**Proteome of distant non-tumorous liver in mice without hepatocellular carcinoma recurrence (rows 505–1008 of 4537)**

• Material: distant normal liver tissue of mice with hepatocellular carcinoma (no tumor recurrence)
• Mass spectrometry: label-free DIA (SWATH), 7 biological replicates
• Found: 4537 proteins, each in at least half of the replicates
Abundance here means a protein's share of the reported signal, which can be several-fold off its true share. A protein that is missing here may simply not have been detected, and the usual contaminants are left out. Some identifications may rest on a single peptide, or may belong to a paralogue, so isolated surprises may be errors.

| gene name | accession | share (%) |
| --- | --- | --- |
| Mup3 | P04939 | 0.041 |
| Gstt3 | Q99L20 | 0.041 |
| Sec14l4 | Q8R0F9 | 0.041 |
| Rpl15 | Q9CZM2 | 0.041 |
| Acsm1 | Q91VA0 | 0.041 |
| Serpinc1 | P32261 | 0.041 |
| Acy3 | Q91XE4 | 0.041 |
| Gnai2 | P08752 | 0.041 |
| Ddost | O54734 | 0.041 |
| Uba1 | Q02053 | 0.041 |
| Psmb3 | Q9R1P1 | 0.04 |
| Nqo2 | Q9JI75 | 0.04 |
| Setd1b | Q8CFT2 | 0.04 |
| Pnpo | Q91XF0 | 0.04 |
| Actn4 | P57780 | 0.04 |
| Hpx | Q91X72 | 0.04 |
| Ndufa13 | Q9ERS2 | 0.04 |
| Cct8 | P42932 | 0.04 |
| Canx | P35564 | 0.039 |
| Tpm1 | B7ZNL3 | 0.039 |
| Akr1c19 | G3X9Y6 | 0.039 |
| Pa2g4 | P50580 | 0.039 |
| Naprt | Q8CC86 | 0.039 |
| Agxt | O35423 | 0.039 |
| Aldh1b1 | Q9CZS1 | 0.039 |
| Ndufa6 | A0A2R8VHX1 | 0.039 |
| Rpl36 | P47964 | 0.039 |
| Gbe1 | Q9D6Y9 | 0.038 |
| Ncl | P09405 | 0.038 |
| Cmpk1 | Q9DBP5 | 0.038 |
| Agl | F8VPN4 | 0.038 |
| Anxa6 | F8WIT2 | 0.038 |
| Rpl30 | P62889 | 0.038 |
| Mtch2 | Q791V5 | 0.038 |
| Gstm2 | A0A087WNU8 | 0.038 |
| Vti1b | O88384 | 0.038 |
| Cyp3a13 | Q64464 | 0.038 |
| Atp1b1 | P14094 | 0.038 |
| Idh2 | P54071 | 0.038 |
| Pdia6 | F7DBQ0 | 0.038 |
| Pdia5 | Q921X9 | 0.038 |
| Rpl38 | Q9JJI8 | 0.037 |
| Rac1 | P63001 | 0.037 |
| Hsd17b12 | O70503 | 0.037 |
| Slco1b2 | Q9JJL3 | 0.037 |
| Ces1c | P23953 | 0.037 |
| Kyat3 | Q71RI9 | 0.037 |
| Lgals9 | O08573 | 0.037 |
| Uqcr10 | Q8R1I1 | 0.037 |
| Iah1 | Q9DB29 | 0.037 |
| Lcp1 | Q61233 | 0.037 |
| Psme2 | P97372 | 0.037 |
| Hsd17b13 | A8Y5N4 | 0.037 |
| Galm | Q8K157 | 0.037 |
| Acad8 | Q9D7B6 | 0.037 |
| Abat | P61922 | 0.037 |
| Hsd3b3 | P26150 | 0.037 |
| Rab7a | P51150 | 0.036 |
| Gclc | P97494 | 0.036 |
| Twf2 | Q9Z0P5 | 0.036 |
| Cltc | Q68FD5 | 0.036 |
| Ugt1a6b | Q6XL46 | 0.036 |
| Mettl26 | Q9DCS2 | 0.036 |
| Pter | Q60866 | 0.036 |
| Gsta4 | P24472 | 0.036 |
| Acbd5 | Q5XG73 | 0.036 |
| Ndufb3 | Q9CQZ6 | 0.035 |
| Kynu | Q9CXF0 | 0.035 |
| Arf3 | P61205 | 0.035 |
| Babam1 | Q3UI43 | 0.035 |
| Asgr1 | P34927 | 0.035 |
| Tars1 | Q9D0R2 | 0.035 |
| Pnp | P23492 | 0.035 |
| Dzank1 | Q8C008 | 0.035 |
| Mvp | Q9EQK5 | 0.035 |
| Fgg | Q8VCM7 | 0.034 |
| Cyp4a12a | Q91WL5 | 0.034 |
| Psma5 | Q9Z2U1 | 0.034 |
| Sfpq | Q8VIJ6 | 0.034 |
| Echdc2 | Q3TLP5 | 0.034 |
| Ndufv2 | Q9D6J6 | 0.034 |
| Gstm3 | P19639 | 0.034 |
| Ptbp2 | Q91Z31 | 0.034 |
| Esd | Q9R0P3 | 0.034 |
| Rap1b | Q99JI6 | 0.034 |
| Cxadr | P97792 | 0.034 |
| Ugt3a2 | Q8JZZ0 | 0.034 |
| Lima1 | Q9ERG0 | 0.034 |
| Ndufb2 | Q9CPU2 | 0.034 |
| Aldoa | P05064 | 0.034 |
| Serpina1b | P22599 | 0.033 |
| Plpbp | Q9Z2Y8 | 0.033 |
| Hnrnpm | Q9D0E1 | 0.033 |
| Ech1 | O35459 | 0.033 |
| Prkcsh | O08795 | 0.033 |
| Hsd17b2 | P51658 | 0.033 |
| Acss2 | Q9QXG4 | 0.033 |
| Acox2 | Q9QXD1 | 0.033 |
| Gck | P52792 | 0.033 |
| Sds | Q8VBT2 | 0.033 |
| Hibch | Q8QZS1 | 0.033 |
| Gsta2 | P10648 | 0.033 |
| Bsg | P18572 | 0.033 |
| Vapb | Q9QY76 | 0.033 |
| Sult1d1 | Q3UZZ6 | 0.033 |
| Rpl21 | O09167 | 0.033 |
| Tgm2 | P21981 | 0.033 |
| Cpt2 | P52825 | 0.033 |
| Gc | P21614 | 0.033 |
| Srsf6 | Q3TWW8 | 0.033 |
| Cnpy2 | Q9QXT0 | 0.033 |
| Lamp2 | P17047 | 0.033 |
| Tmt1a | A0A2R8VHC8 | 0.033 |
| Igkc | P01837 | 0.032 |
| Aars1 | Q8BGQ7 | 0.032 |
| Cct7 | P80313 | 0.032 |
| Vim | P20152 | 0.032 |
| Txndc17 | Q9CQM5 | 0.032 |
| Ebp | P70245 | 0.032 |
| Hagh | Q99KB8 | 0.032 |
| Txnl1 | Q8CDN6 | 0.032 |
| Gm4952 | Q5FW57 | 0.032 |
| Ctsz | Q9WUU7 | 0.032 |
| Gulo | P58710 | 0.032 |
| Dars1 | Q922B2 | 0.032 |
| Grpel1 | Q3UTB8 | 0.032 |
| Cyp2c70 | Q91W64 | 0.032 |
| Lum | P51885 | 0.032 |
| Dpp4 | P28843 | 0.032 |
| Gss | P51855 | 0.031 |
| Cbr4 | Q91VT4 | 0.031 |
| Echdc1 | Q9D9V3 | 0.031 |
| Rab11b | P46638 | 0.031 |
| Cct4 | P80315 | 0.031 |
| Fat1 | A0A087WRT4 | 0.031 |
| Oplah | Q8K010 | 0.031 |
| Psmb6 | Q60692 | 0.031 |
| Rps12 | P63323 | 0.031 |
| Sec61b | Q9CQS8 | 0.031 |
| Psmd2 | Q8VDM4 | 0.031 |
| Ndufa10 | Q99LC3 | 0.031 |
| Rpl9 | P51410 | 0.031 |
| Lasp1 | A2A6H1 | 0.031 |
| Hnrnpc | A0A2I3BRM6 | 0.031 |
| Oat | P29758 | 0.031 |
| Ppp2r1a | Q76MZ3 | 0.031 |
| Abcb9 | Q9JJ59 | 0.031 |
| Gys2 | Q8VCB3 | 0.031 |
| Kmo | Q91WN4 | 0.03 |
| Cct6a | P80317 | 0.03 |
| Copa | Q8CIE6 | 0.03 |
| Ddx1 | Q91VR5 | 0.03 |
| Ighm | A0A075B5P6 | 0.03 |
| Dcxr | Q91X52 | 0.03 |
| Papss2 | O88428 | 0.03 |
| Cyp2d22 | Q91W87 | 0.03 |
| Nampt | Q99KQ4 | 0.03 |
| Ca1 | P13634 | 0.03 |
| Trap1 | Q9CQN1 | 0.03 |
| Dad1 | P61804 | 0.03 |
| Gvin1 | Q80SU7 | 0.03 |
| Cmbl | Q8R1G2 | 0.03 |
| Psmd14 | O35593 | 0.03 |
| Pbld2 | Q9CXN7 | 0.03 |
| Anxa7 | Q07076 | 0.03 |
| Amacr | O09174 | 0.03 |
| Rnh1 | Q91VI7 | 0.03 |
| Erp44 | Q9D1Q6 | 0.03 |
| Iqgap2 | Q3UQ44 | 0.029 |
| Lgals1 | P16045 | 0.029 |
| Pccb | Q99MN9 | 0.029 |
| Mal2 | Q8BI08 | 0.029 |
| Ndufs4 | Q9CXZ1 | 0.029 |
| Lrpprc | Q6PB66 | 0.029 |
| Pgam1 | Q9DBJ1 | 0.029 |
| B2m | P01887 | 0.029 |
| Hnrnpa1 | P49312 | 0.029 |
| Suox | Q8R086 | 0.029 |
| Cyp2j5 | O54749 | 0.029 |
| Vdac2 | Q60930 | 0.029 |
| Slc22a27 | Q76M72 | 0.028 |
| Mpst | Q99J99 | 0.028 |
| Eif4b | Q8BGD9 | 0.028 |
| Col6a1 | Q04857 | 0.028 |
| Sepsecs | Q6P6M7 | 0.028 |
| Apeh | Q8R146 | 0.028 |
| Eif2s3x | Q9Z0N1 | 0.028 |
| Iigp1 | Q9QZ85 | 0.028 |
| Gne | Q91WG8 | 0.028 |
| Crot | Q9DC50 | 0.028 |
| Upf1 | Q9EPU0 | 0.028 |
| Cdc42 | P60766 | 0.028 |
| Rpn2 | Q9DBG6 | 0.028 |
| Ogdh | Q60597 | 0.028 |
| Plg | P20918 | 0.028 |
| Sptan1 | A3KGU5 | 0.028 |
| Mpc2 | Q9D023 | 0.028 |
| Stip1 | Q60864 | 0.028 |
| Denr | Q9CQJ6 | 0.028 |
| Slco1a1 | Q9QXZ6 | 0.028 |
| Slc4a1 | P04919 | 0.028 |
| Acp1 | Q9D358 | 0.028 |
| Dync1h1 | Q9JHU4 | 0.028 |
| Cct5 | P80316 | 0.027 |
| Arpc5 | Q9CPW4 | 0.027 |
| Psmb7 | P70195 | 0.027 |
| Nceh1 | Q8BLF1 | 0.027 |
| Cpt1a | P97742 | 0.027 |
| Dhfr | P00375 | 0.027 |
| Hnrnpd | G3X9W0 | 0.027 |
| Atp2a2 | O55143 | 0.027 |
| Dhrs1 | Q99L04 | 0.027 |
| Hspa4 | Q3U2G2 | 0.027 |
| Slc25a11 | Q9CR62 | 0.027 |
| Dhdh | Q9DBB8 | 0.027 |
| Immt | A0A0U1RP81 | 0.027 |
| Slc25a22 | Q9D6M3 | 0.027 |
| Macroh2a1 | Q8CA90 | 0.027 |
| Aox2 | Q5SGK3 | 0.027 |
| Actr2 | P61161 | 0.027 |
| Purb | O35295 | 0.027 |
| Ighg3 | A0A075B5P5 | 0.026 |
| Ndufs3 | Q9DCT2 | 0.026 |
| Endog | O08600 | 0.026 |
| Cyp2c23 | E9Q5K4 | 0.026 |
| Col6a3 | A0A087WS16 | 0.026 |
| Rps10 | P63325 | 0.026 |
| Timm8a1 | Q9WVA2 | 0.026 |
| Ndufb5 | Q9CQH3 | 0.026 |
| Anp32a | O35381 | 0.026 |
| H2ac20 | Q64523 | 0.026 |
| Stt3a | P46978 | 0.026 |
| Gsr | P47791 | 0.026 |
| Apoa4 | P06728 | 0.026 |
| Srsf2 | Q62093 | 0.026 |
| Clta | O08585 | 0.026 |
| Rad23b | P54728 | 0.026 |
| Xdh | Q00519 | 0.025 |
| Ctsh | P49935 | 0.025 |
| Ndufv1 | Q91YT0 | 0.025 |
| Smc4 | Q8CG47 | 0.025 |
| Glod4 | Q9CPV4 | 0.025 |
| Mup17 | B5X0G2 | 0.025 |
| Txnrd1 | Q9JMH6 | 0.025 |
| Psmc3 | O88685 | 0.025 |
| Fkbp1a | P26883 | 0.025 |
| Txndc5 | Q91W90 | 0.025 |
| Hsd3b5 | Q61694 | 0.025 |
| Gk | Q64516 | 0.025 |
| Slc38a3 | Q9DCP2 | 0.025 |
| Clybl | Q8R4N0 | 0.025 |
| Ndufa7 | Q9Z1P6 | 0.025 |
| Ppid | Q9CR16 | 0.025 |
| Acaa1b | Q8VCH0 | 0.025 |
| Cct3 | P80318 | 0.025 |
| Xpo1 | Q6P5F9 | 0.025 |
| Acadsb | Q9DBL1 | 0.025 |
| Aacs | Q9D2R0 | 0.025 |
| Apoc1 | P34928 | 0.025 |
| H2-Q10 | P01898 | 0.025 |
| Coq9 | Q8K1Z0 | 0.025 |
| H1-5 | P43276 | 0.024 |
| Tpmt | O55060 | 0.024 |
| Ndufb8 | Q9D6J5 | 0.024 |
| Psmd8 | Q9CX56 | 0.024 |
| Cct2 | P80314 | 0.024 |
| Psmc2 | P46471 | 0.024 |
| Eif2s1 | Q6ZWX6 | 0.024 |
| Myl9 | Q9CQ19 | 0.024 |
| Ttc38 | A3KMP2 | 0.024 |
| Amfr | Q9R049 | 0.024 |
| Tmem205 | Q91XE8 | 0.024 |
| Capzb | A2AMW0 | 0.024 |
| Auh | Q9JLZ3 | 0.024 |
| Sigmar1 | O55242 | 0.024 |
| Ndufs2 | Q91WD5 | 0.024 |
| Vdac3 | Q60931 | 0.024 |
| Fmo1 | P50285 | 0.024 |
| Akr7a2 | Q8CG76 | 0.024 |
| Fabp4 | P04117 | 0.024 |
| Hao1 | Q9WU19 | 0.024 |
| Psmd13 | Q9WVJ2 | 0.024 |
| Rps27l | Q6ZWY3 | 0.024 |
| Lmna | P48678 | 0.024 |
| Crebzf | Q91ZR3 | 0.024 |
| Slc25a12 | Q8BH59 | 0.024 |
| Bckdha | P50136 | 0.024 |
| Cyp2c67 | Q569X9 | 0.024 |
| Hrg | Q9ESB3 | 0.023 |
| Sec31a | Q3UPL0 | 0.023 |
| St13 | Q99L47 | 0.023 |
| Cdk9 | Q99J95 | 0.023 |
| Cotl1 | Q9CQI6 | 0.023 |
| Cttn | Q60598 | 0.023 |
| Nucks1 | Q80XU3 | 0.023 |
| Copb2 | O55029 | 0.023 |
| Prodh | Q9WU79 | 0.023 |
| Pdhx | Q8BKZ9 | 0.023 |
| Lars1 | Q8BMJ2 | 0.023 |
| Vcl | Q64727 | 0.023 |
| Ndufa2 | Q9CQ75 | 0.023 |
| Wdr1 | O88342 | 0.023 |
| Rab14 | Q91V41 | 0.023 |
| Coasy | Q9DBL7 | 0.023 |
| Tubb2a | Q7TMM9 | 0.023 |
| Ddx39b | Q9Z1N5 | 0.023 |
| Eprs1 | Q8CGC7 | 0.023 |
| Galk1 | Q9R0N0 | 0.023 |
| Ddx3x | Q62167 | 0.022 |
| Rpl36a | P83882 | 0.022 |
| Acaca | Q5SWU9 | 0.022 |
| Sec22b | E9Q6R3 | 0.022 |
| Gldc | Q91W43 | 0.022 |
| Decr2 | Q9WV68 | 0.022 |
| Kyat1 | Q8BTY1 | 0.022 |
| Ap2m1 | P84091 | 0.022 |
| Serpina1e | Q00898 | 0.022 |
| Pls3 | Q99K51 | 0.022 |
| Col6a2 | Q02788 | 0.022 |
| Ptma | P26350 | 0.022 |
| Dpp3 | Q99KK7 | 0.022 |
| Hdgf | P51859 | 0.022 |
| Ap2b1 | Q9DBG3 | 0.022 |
| Actr3 | Q99JY9 | 0.022 |
| Slc25a15 | Q9WVD5 | 0.022 |
| Stbd1 | Q8C7E7 | 0.022 |
| Prps1 | Q9D7G0 | 0.022 |
| Pcbp2 | Q61990 | 0.022 |
| Ido2 | Q8R0V5 | 0.022 |
| Cand1 | Q6ZQ38 | 0.022 |
| Ndufb9 | Q9CQJ8 | 0.022 |
| Psmb4 | P99026 | 0.022 |
| Ube2d3 | P61079 | 0.022 |
| Aspg | A0JNU3 | 0.022 |
| Gamt | O35969 | 0.022 |
| Tubb5 | P99024 | 0.022 |
| Cyp3a44 | Q9EQW4 | 0.022 |
| Rars1 | Q9D0I9 | 0.022 |
| Psmc4 | P54775 | 0.021 |
| Tnip2 | Q99JG7 | 0.021 |
| Tmco1 | Q921L3 | 0.021 |
| Tecr | Q9CY27 | 0.021 |
| Thnsl2 | Q80W22 | 0.021 |
| Eci2 | Q9WUR2 | 0.021 |
| Dnaja2 | Q9QYJ0 | 0.021 |
| Arpc2 | Q9CVB6 | 0.021 |
| Timm9 | Q9WV98 | 0.021 |
| Cyp2a5 | P20852 | 0.021 |
| Ccdc93 | Q7TQK5 | 0.021 |
| Paics | Q9DCL9 | 0.021 |
| Npm1 | Q61937 | 0.021 |
| Tapbp | Q9R233 | 0.021 |
| Cndp2 | Q9D1A2 | 0.021 |
| Ehd3 | Q9QXY6 | 0.021 |
| Anxa4 | P97429 | 0.021 |
| Sntb1 | Q99L88 | 0.021 |
| Ap2s1 | P62743 | 0.021 |
| Gsdmd | Q9D8T2 | 0.021 |
| Pfdn1 | Q9CWM4 | 0.021 |
| Arglu1 | Q3UL36 | 0.021 |
| Zmpste24 | Q80W54 | 0.021 |
| Ywhab | Q9CQV8 | 0.021 |
| Rps23 | P62267 | 0.021 |
| Mccc1 | Q99MR8 | 0.021 |
| C8a | Q8K182 | 0.021 |
| 4931406C07Rik | A0A1L1SSF8 | 0.021 |
| H6pd | Q8CFX1 | 0.021 |
| Nolc1 | A0A286YDZ1 | 0.021 |
| Surf4 | Q64310 | 0.021 |
| Rdh16f2 | Q8K3M1 | 0.021 |
| Gcn1 | E9PVA8 | 0.021 |
| HC | A0A0E4B366 | 0.02 |
| Ubr4 | A2AN08 | 0.02 |
| Bpnt1 | Q9Z0S1 | 0.02 |
| Psmc5 | P62196 | 0.02 |
| Acot2 | Q9QYR9 | 0.02 |
| Tpt1 | P63028 | 0.02 |
| Atp11c | E9QKK8 | 0.02 |
| Pmm2 | Q9Z2M7 | 0.02 |
| Naca | P70670 | 0.02 |
| Psma3 | O70435 | 0.02 |
| Gpt2 | Q8BGT5 | 0.02 |
| Mtdh | Q80WJ7 | 0.02 |
| Psma6 | Q9QUM9 | 0.02 |
| Tcp1 | P11983 | 0.02 |
| Ethe1 | Q9DCM0 | 0.02 |
| Mogs | Q80UM7 | 0.02 |
| Tmsb4x | P20065 | 0.02 |
| Arl8b | Q9CQW2 | 0.02 |
| Myl6 | Q60605 | 0.02 |
| A1cf | Q5YD48 | 0.02 |
| Mtarc1 | Q9CW42 | 0.02 |
| Ptbp1 | P17225 | 0.02 |
| Azgp1 | Q64726 | 0.02 |
| Arpc3 | Q9JM76 | 0.02 |
| Naxd | Q9CZ42 | 0.02 |
| Hars1 | Q61035 | 0.02 |
| Cyp2d34 | L7N463 | 0.02 |
| Eif3b | Q8JZQ9 | 0.02 |
| Ttll5 | Q8CHB8 | 0.02 |
| Dnaja1 | P63037 | 0.02 |
| Fads1 | Q920L1 | 0.02 |
| Bcap31 | Q61335 | 0.02 |
| Hm13 | Q9D8V0 | 0.02 |
| Lsm8 | Q6ZWM4 | 0.02 |
| Rdh11 | Q9QYF1 | 0.02 |
| Gclm | O09172 | 0.019 |
| Coq8a | Q60936 | 0.019 |
| Adi1 | Q99JT9 | 0.019 |
| Ndufa9 | Q9DC69 | 0.019 |
| Erp29 | P57759 | 0.019 |
| Ssr4 | Q62186 | 0.019 |
| Ahsa1 | Q8BK64 | 0.019 |
| Bbox1 | Q924Y0 | 0.019 |
| Ndufa3 | Q9CQ91 | 0.019 |
| Serbp1 | Q9CY58 | 0.019 |
| Syncrip | A0A0R4J259 | 0.019 |
| Dnajc11 | Q5U458 | 0.019 |
| Cyp2c54 | Q6XVG2 | 0.019 |
| Set | Q9EQU5 | 0.019 |
| Ndufb6 | Q3UIU2 | 0.019 |
| Minar2 | Q8C4X7 | 0.019 |
| Sqor | Q9R112 | 0.019 |
| Dnpep | Q9Z2W0 | 0.019 |
| Ube2n | P61089 | 0.019 |
| Sec23a | Q01405 | 0.019 |
| Baat | Q91X34 | 0.019 |
| Ca5a | P23589 | 0.019 |
| Copg1 | Q9QZE5 | 0.019 |
| Xylb | Q3TNA1 | 0.019 |
| Gpd2 | Q64521 | 0.019 |
| Raly | Q64012 | 0.019 |
| Rap1a | P62835 | 0.019 |
| Eif6 | O55135 | 0.019 |
| Fetub | Q9QXC1 | 0.019 |
| Egfr | Q01279 | 0.019 |
| Adhfe1 | Q8R0N6 | 0.019 |
| Cdv3 | Q4VAA2 | 0.019 |
| Letm1 | Q9Z2I0 | 0.019 |
| Pxmp2 | D6REH1 | 0.018 |
| Gstt2 | Q61133 | 0.018 |
| Sh3bgrl | Q9JJU8 | 0.018 |
| Fxyd1 | Q9Z239 | 0.018 |
| Sugct | Q7TNE1 | 0.018 |
| Usp5 | P56399 | 0.018 |
| Tmed5 | Q9CXE7 | 0.018 |
| Ak4 | Q9WUR9 | 0.018 |
| Tmod3 | Q9JHJ0 | 0.018 |
| Rab1a | P62821 | 0.018 |
| Fkbp2 | P45878 | 0.018 |
| Sri | Q6P069 | 0.018 |
| Dnajc3 | Q91YW3 | 0.018 |
| Ap1b1 | O35643 | 0.018 |
| Lonp1 | Q8CGK3 | 0.018 |
| Fkbp3 | Q62446 | 0.018 |
| Gckr | Q91X44 | 0.018 |
| Scd1 | P13516 | 0.018 |
| H2-K1 | P01901 | 0.018 |
| Vps35 | Q9EQH3 | 0.018 |
| Tagln2 | Q9WVA4 | 0.018 |
| Ctnna1 | P26231 | 0.018 |
| Ahsg | P29699 | 0.018 |
| Tmem19 | Q91W52 | 0.018 |
| Ndufs5 | Q99LY9 | 0.018 |
| Tln1 | P26039 | 0.018 |
| Acad10 | Q8K370 | 0.018 |
| Acad9 | Q8JZN5 | 0.018 |
| Ddah1 | Q9CWS0 | 0.018 |
| Mia3 | A0A0R4J2D3 | 0.018 |
| Copz1 | P61924 | 0.017 |
| Iars2 | Q8BIJ6 | 0.017 |
| Hnmt | Q91VF2 | 0.017 |
| Rpl32 | P62911 | 0.017 |
| Ddb1 | Q3U1J4 | 0.017 |
| Nadk2 | Q8C5H8 | 0.017 |
| Tomm70 | Q9CZW5 | 0.017 |
| Ddi2 | A2ADY9 | 0.017 |
| Ndufs6 | P52503 | 0.017 |
| Gsn | P13020 | 0.017 |
| Pura | P42669 | 0.017 |
| Ndufs8 | Q8K3J1 | 0.017 |
| Fkbp4 | P30416 | 0.017 |
| Sec63 | Q8VHE0 | 0.017 |
| Gnb2 | P62880 | 0.017 |
| Lpcat3 | Q91V01 | 0.017 |
| Sec24a | Q3U2P1 | 0.017 |
| Copb1 | Q9JIF7 | 0.017 |
| Ndufs7 | Q9DC70 | 0.017 |
| Psmc6 | P62334 | 0.017 |
| Rab18 | P35293 | 0.017 |
| Idh3a | Q9D6R2 | 0.017 |
| Nsdhl | Q9R1J0 | 0.017 |
| Sars1 | P26638 | 0.017 |
| Col14a1 | Q80X19 | 0.017 |
| Ndufa12 | Q7TMF3 | 0.017 |
| Psmd11 | Q8BG32 | 0.017 |
| Phyh | O35386 | 0.017 |
| Hmgcs1 | Q3UJQ2 | 0.017 |
| Kpnb1 | P70168 | 0.017 |
| Itgb1 | P09055 | 0.017 |
| Idh3b | Q91VA7 | 0.017 |
| Arhgdia | Q99PT1 | 0.017 |
| Hnrnpl | G5E924 | 0.017 |
| Atic | Q9CWJ9 | 0.017 |